## Oxylipins in left-lung bronchoalveolar lavage fluid of healthy rhesus macaques after 12 days of inhaled placebo

Healthy rhesus macaques inhaled a placebo aerosol for 12 days as the control arm of a study testing inhaled statins, which block HMG-CoA reductase in the mevalonate pathway, as possible asthma therapies. Lavage fluid from the left lung was collected on day 12 and profiled for oxylipins, the oxidized fatty-acid signalling lipids made by cyclooxygenases, lipoxygenases, cytochrome P450 epoxygenases and non-enzymatic oxidation.

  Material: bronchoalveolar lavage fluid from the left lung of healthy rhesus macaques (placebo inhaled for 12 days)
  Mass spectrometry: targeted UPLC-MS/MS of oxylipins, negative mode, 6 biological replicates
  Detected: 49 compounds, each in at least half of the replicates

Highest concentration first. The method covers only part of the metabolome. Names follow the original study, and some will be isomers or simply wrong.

| Compound | Found in |
| --- | --- |
| 9,10-Epoxystearic acid | 3/6 |
| 12-HETE | 6/6 |
| PGD2 | 6/6 |
| PGE2 | 6/6 |
| 13-HODE | 6/6 |
| 12(13)-EpOME | 6/6 |
| 9-KODE | 6/6 |
| 9(10)-EpOME | 6/6 |
| 9-HODE | 6/6 |
| 12(13)-Ep-9-KODE | 6/6 |
| 14-HDoHE | 6/6 |
| PGF2a | 6/6 |
| 9,10-DiHOME | 6/6 |
| TXB2 | 6/6 |
| 5-HETE | 6/6 |
| 12,13-DiHOME | 6/6 |
| 13-KODE | 6/6 |
| 6-keto-PGF1a | 6/6 |
| 5,15-DiHETE | 3/6 |
| 15-HETE | 6/6 |
| PGE1 | 6/6 |
| 11-HETE | 6/6 |
| 15-keto-PGE2 | 3/6 |
| 17-HDoHE | 3/6 |
| LTB4 | 6/6 |
| 11(12)-EpETrE | 6/6 |
| 14(15)-EpETrE | 6/6 |
| 5-KETE | 6/6 |
| 4-HDoHE | 6/6 |
| 8(9)-EpETrE | 5/6 |
| LXA4 | 3/6 |
| 13-HOTrE | 6/6 |
| 12-HEPE | 3/6 |
| 9-HETE | 3/6 |
| 19(20)-EpDPE | 6/6 |
| 8-HETE | 6/6 |
| 19,20-DiHDPA | 6/6 |
| 6-trans-LTB4 | 3/6 |
| 15-deoxy-PGJ2 | 3/6 |
| 15-KETE | 3/6 |
| 15,16-DiHODE | 5/6 |
| 11,12-DiHETrE | 6/6 |
| 9(10)-EpODE | 5/6 |
| 14,15-DiHETrE | 6/6 |
| 15-HEPE | 3/6 |
| 9-HOTrE | 3/6 |
| 9,10-DiHODE | 5/6 |
| 12(13)-EpODE | 5/6 |
| LTB5 | 3/6 |

The list is led by 9,10-epoxystearic acid, an oleic acid epoxide that can also form by autoxidation during handling. Linoleic acid metabolites (HODEs, KODEs, EpOMEs and DiHOMEs) rank high, together with 12-HETE and the prostaglandins PGD2 and PGE2. Lavage recovers airway lining fluid diluted by saline.